## zgc:63840, damage specific DNA binding protein 1 in Danio rerio

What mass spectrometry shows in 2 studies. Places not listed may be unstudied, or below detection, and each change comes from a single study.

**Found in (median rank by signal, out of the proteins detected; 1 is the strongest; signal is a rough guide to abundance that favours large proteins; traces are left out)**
• embryo [#1300 of 7700 (1 study)]
• atrium [#1200 of 5300 (1 study)]
• ventricle [#1300 of 5000 (1 study)]